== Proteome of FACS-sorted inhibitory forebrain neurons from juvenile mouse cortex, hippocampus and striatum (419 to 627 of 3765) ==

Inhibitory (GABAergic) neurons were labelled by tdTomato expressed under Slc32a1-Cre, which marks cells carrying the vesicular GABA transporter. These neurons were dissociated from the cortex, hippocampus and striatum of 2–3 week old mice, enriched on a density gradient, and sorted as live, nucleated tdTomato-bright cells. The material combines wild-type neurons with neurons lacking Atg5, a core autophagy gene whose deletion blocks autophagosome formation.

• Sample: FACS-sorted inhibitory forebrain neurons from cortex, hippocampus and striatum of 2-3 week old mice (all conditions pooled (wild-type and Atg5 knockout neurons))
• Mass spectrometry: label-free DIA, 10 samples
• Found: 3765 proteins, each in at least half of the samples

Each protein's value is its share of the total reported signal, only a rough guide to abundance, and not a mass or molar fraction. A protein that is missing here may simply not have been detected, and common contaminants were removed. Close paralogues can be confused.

rank	gene name	amount (%)	detected in
419	Usp14	0.031	10/10
420	Nudt3	0.031	10/10
421	Rps11	0.031	10/10
422	Phb2	0.03	10/10
423	Dnajc8	0.03	10/10
424	Ranbp1	0.03	10/10
425	Rbm39	0.03	10/10
426	Sdhb	0.03	10/10
427	Got1	0.03	10/10
428	Myh9	0.03	10/10
429	Epdr1	0.03	10/10
430	Cmas	0.03	10/10
431	Uqcrc2	0.03	10/10
432	Snrnp40	0.03	10/10
433	Elavl2/Elavl3/Elavl4	0.03	10/10
434	Psmd7	0.03	10/10
435	Get3	0.03	10/10
436	Ganab	0.03	10/10
437	Rpl18	0.029	10/10
438	Pea15	0.029	10/10
439	Rab18	0.029	10/10
440	Arl3	0.029	10/10
441	Psmb7	0.029	10/10
442	Sgta	0.029	10/10
443	Acot1/Acot2	0.029	10/10
444	Ccar2	0.029	10/10
445	Usp5	0.029	10/10
446	Parp1	0.029	10/10
447	Sar1a/Sar1b	0.029	10/10
448	Fkbp4	0.029	10/10
449	Nsf	0.029	10/10
450	Ncam1	0.029	10/10
451	Septin5	0.029	10/10
452	Dync1i2	0.029	10/10
453	Lbr	0.028	10/10
454	Nudc	0.028	10/10
455	Rab1a	0.028	10/10
456	Ptges3	0.028	10/10
457	Sf3a1	0.028	10/10
458	Npepps	0.028	10/10
459	Ssb	0.028	10/10
460	Idh3a	0.028	10/10
461	Pgls	0.028	10/10
462	Ptpa	0.027	10/10
463	Rpl29	0.027	10/10
464	Rab2a	0.027	10/10
465	Ddah2	0.027	10/10
466	Cdc5l	0.027	10/10
467	Clic1	0.027	10/10
468	Prdx6	0.027	10/10
469	Cycs	0.027	10/10
470	Srsf4	0.027	10/10
471	Scp2	0.027	10/10
472	Rpl15	0.027	10/10
473	Abat	0.027	10/10
474	Ssr1	0.027	10/10
475	Cmpk1	0.027	10/10
476	Chd4	0.027	10/10
477	Psmd13	0.027	10/10
478	Pnn	0.027	10/10
479	Erp29	0.027	10/10
480	Puf60	0.027	10/10
481	Prpf6	0.026	10/10
482	Eif3e	0.026	10/10
483	Cbx3	0.026	10/10
484	Atp6v1a	0.026	10/10
485	Uba2	0.026	10/10
486	Actl6b/Actl6a	0.026	10/10
487	Ddb1	0.026	10/10
488	Gars1	0.026	10/10
489	Ube2m	0.026	10/10
490	Ndufv1	0.026	10/10
491	Bin1	0.026	10/10
492	Smarcb1	0.026	10/10
493	Lsm8	0.026	10/10
494	Ndrg2	0.026	10/10
495	Ctsz	0.026	10/10
496	Ncoa5	0.026	10/10
497	Rbm14	0.026	10/10
498	Akr1a1	0.026	10/10
499	Atp6v1b2	0.026	10/10
500	Raly	0.026	10/10
501	Fh	0.026	10/10
502	Tpm3	0.026	10/10
503	Arf3/Arf1/Arf2	0.026	10/10
504	Supt16h	0.025	10/10
505	Kif5b	0.025	10/10
506	Sdha	0.025	10/10
507	Srm	0.025	10/10
508	Dclk1	0.025	10/10
509	Arpc2	0.025	10/10
510	Sumo1	0.025	10/10
511	Pgam1	0.025	10/10
512	Srsf5	0.025	10/10
513	Immt	0.025	10/10
514	Rab5b	0.025	10/10
515	Rad23a/Rad23b	0.025	10/10
516	Rgs10	0.025	10/10
517	Gsn	0.025	10/10
518	Sod2	0.025	10/10
519	Psmd8	0.025	10/10
520	Glg1	0.025	10/10
521	Prkaca/Prkacb	0.024	10/10
522	Bzw1	0.024	10/10
523	Smarca4	0.024	10/10
524	Ubqln2	0.024	10/10
525	Pdia4	0.024	10/10
526	Actr1a/Actr1b	0.024	10/10
527	Nucb1	0.024	10/10
528	Dbnl	0.024	10/10
529	Pfdn2	0.024	10/10
530	Psmb4	0.024	10/10
531	Mecp2	0.024	10/10
532	Uqcrc1	0.024	10/10
533	Cct5	0.024	10/10
534	Rhoa	0.024	10/10
535	Mapt	0.024	10/10
536	Msn	0.024	10/10
537	Rcc1	0.024	10/10
538	Tmed4	0.024	10/10
539	Gspt1	0.024	10/10
540	Srsf9	0.024	10/10
541	Mapk3	0.023	10/10
542	Hk1	0.023	10/10
543	Rpl24	0.023	10/10
544	Dld	0.023	10/10
545	Atat1	0.023	10/10
546	Uqcrfs1	0.023	10/10
547	Ckap4	0.023	10/10
548	Psmc5	0.023	10/10
549	Tmem43	0.023	10/10
550	Psmd4	0.023	10/10
551	Lmnb2	0.023	10/10
552	Rbm8a	0.023	10/10
553	Snd1	0.023	10/10
554	Ubtf	0.023	10/10
555	Khdrbs3	0.023	10/10
556	Bin2	0.023	9/10
557	Cript	0.023	10/10
558	Nap1l4	0.023	10/10
559	Praf2	0.023	10/10
560	Tcea1	0.023	10/10
561	Fth1	0.023	10/10
562	Rab35	0.023	10/10
563	Glod4	0.023	10/10
564	Apmap	0.023	10/10
565	Lmna	0.023	10/10
566	Atp5if1	0.023	10/10
567	Ndufa13	0.022	10/10
568	Psmb3	0.022	10/10
569	Cirbp	0.022	10/10
570	Pip4k2a	0.022	10/10
571	Slc1a2	0.022	10/10
572	Api5	0.022	10/10
573	Psmb1	0.022	10/10
574	Rbbp7	0.022	10/10
575	Naga	0.022	10/10
576	Atic	0.022	10/10
577	Tia1/Tial1	0.022	10/10
578	Ak2	0.022	10/10
579	Rpn2	0.022	10/10
580	Creb1	0.022	10/10
581	Acly	0.022	10/10
582	Erp44	0.022	10/10
583	Lman2	0.022	10/10
584	Nars1	0.022	10/10
585	Thrap3	0.022	10/10
586	Sh3bgrl	0.022	10/10
587	Cyrib	0.022	10/10
588	Asrgl1	0.022	10/10
589	Snx3	0.022	10/10
590	Cbr1	0.022	10/10
591	Purb	0.022	10/10
592	Nap1l1	0.022	10/10
593	Rpl21	0.022	10/10
594	Impa1	0.022	10/10
595	Sec61b	0.021	10/10
596	Ptgs1	0.021	9/10
597	Tmed10	0.021	10/10
598	Fkbp5	0.021	10/10
599	Actr2	0.021	9/10
600	Clic4	0.021	10/10
601	Ak1	0.021	10/10
602	Ndufs3	0.021	10/10
603	Cat	0.021	10/10
604	Ppid	0.021	10/10
605	Atp5f1d	0.021	10/10
606	Pfkm	0.021	10/10
607	Txndc12	0.021	10/10
608	Etfb	0.021	10/10
609	Kctd12	0.021	10/10
610	Aldh2	0.021	10/10
611	Gnai2	0.021	10/10
612	Hadh	0.021	10/10
613	Gmps	0.021	10/10
614	Copb2	0.021	10/10
615	Csrp1	0.021	10/10
616	Sbds	0.021	10/10
617	Nfix	0.021	10/10
618	Nedd4	0.021	10/10
619	Slc25a11	0.021	10/10
620	Psmd6	0.021	10/10
621	Ppp1cc	0.021	10/10
622	Atp6v0d1	0.02	10/10
623	Pcbp1	0.02	10/10
624	Arf4/Arf5	0.02	9/10
625	Hprt1	0.02	10/10
626	Esd	0.02	10/10
627	Fasn	0.02	10/10